**Gallus gallus NAA35 (N-alpha-acetyltransferase 35, NatC auxiliary subunit) [Q5ZHV2]**

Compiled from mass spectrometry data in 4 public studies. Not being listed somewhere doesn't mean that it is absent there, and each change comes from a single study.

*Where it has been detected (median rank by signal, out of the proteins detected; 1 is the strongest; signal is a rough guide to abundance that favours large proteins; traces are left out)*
  midbrain | no. 2600 of 5800 (1 study)
  brain | no. 2800 of 6300 (1 study)
  DT40 cells | no. 2900 of 6100 (1 study)
  chondrogenic micromass culture | no. 3300 of 5900 (1 study)

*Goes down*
  day 6 vs day 1 of chondrogenic culture, in chondrogenic micromass cultures from chicken embryonic limb bud chondroprogenitor cells: 1.6x (n=3)